# Small molecules in the liver of male C57BL/6N mice fed a high coconut oil diet for 24 weeks

Male C57BL/6N mice were weaned onto a high-fat diet with 40% of calories from coconut oil and kept on it for 24 weeks before their livers were sampled. Coconut oil is rich in saturated fatty acids, chiefly lauric and myristic acid. Liver extracts were profiled by gas chromatography–mass spectrometry after chemical derivatization.

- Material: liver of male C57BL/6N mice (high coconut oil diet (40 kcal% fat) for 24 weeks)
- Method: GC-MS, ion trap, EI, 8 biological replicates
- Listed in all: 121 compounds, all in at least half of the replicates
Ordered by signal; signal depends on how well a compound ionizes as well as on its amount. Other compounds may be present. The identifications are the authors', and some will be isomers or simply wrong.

- Glucose
- Urea
- Lactic acid
- Galactose
- Alanine
- Cholesterol
- Glycerol
- Stearic acid
- Phosphate
- Valine
- Lauric acid
- Leucine
- Myristic acid
- Glutamine
- Citric acid
- Pyroglutamic acid
- Isoleucine
- Lysine
- Glycine
- Tyrosine
- Palmitic acid
- Tryptophan
- Serine
- Threonine
- Oxalic acid
- Proline
- 1,5-Anhydroglucitol
- Palmitoleic acid
- 3-Hydroxybutyric acid
- Phenylalanine
- Mannose
- Methionine
- Ornithine
- Succinic acid
- Histidine
- Creatinine
- Pelargonic acid
- N-Methylalanine
- Threonic acid
- Glutamic acid
- Asparagine
- Taurine
- Pyruvic acid
- myo-Inositol
- Glycolic acid
- Uric acid
- Oleic acid
- trans-4-Hydroxyproline
- Pyrophosphate
- Benzoic acid
- 2-Deoxytetronic acid
- Fructose
- 2-Ketoisocaproic acid
- MG 18:1
- Malic acid
- Aspartic acid
- Heptadecanoic acid
- 2-Oxoglutaric acid
- Cystine
- alpha-Tocopherol
- Glyceric acid
- Cysteine
- Aminomalonic acid
- 2,5-Dihydroxypyrazine
- Sorbitol
- 3,6-Anhydrogalactose
- Methionine sulfoxide
- 2,4-Diaminobutyric acid
- Linoleic acid
- Isocitric acid
- Glycerol 3-phosphate
- Nicotinic acid
- Linolenic acid
- Shikimic acid
- Hexitol
- Arachidonic acid
- Xylose
- Pseudouridine
- Citrulline
- Parabanic acid
- 2-Hydroxy-2-methylbutanoic acid
- Hexuronic acid
- Capric acid
- AMP
- Isothreonic acid
- 6-Deoxyglucose
- Glucoheptulose
- Uracil
- Fumaric acid
- Aconitic acid
- Allantoic acid
- Tartaric acid
- Glucose 6-phosphate
- GABA
- Thymidine
- Lyxitol
- Xylitol
- 2-Hydroxyglutaric acid
- N-Acetylglutamic acid
- 4-Hydroxybutyric acid
- Nicotinamide
- Hippuric acid
- Ribitol
- Pipecolic acid
- 2,3-Dihydroxybutanoic acid
- beta-Sitosterol
- Ala-Ala
- Xylulose
- Fucose
- Ribose
- Lactamide
- Octadecanol
- Thymine
- N-Acetylglycine
- Glucaric acid
- 3-Ureidopropionic acid
- Hypoxanthine
- Sucrose
- Phenylethylamine
- Glutaric acid
- Alloxanic acid

Glucose, urea and lactic acid lead the list, as expected for a liver that makes glucose and runs the urea cycle. Lauric and myristic acids, the main fatty acids of coconut oil, rank above palmitic and oleic acids. Signal in this kind of analysis depends on how well each compound derivatizes and ionizes, so ranks across different compounds are only a rough guide to amount.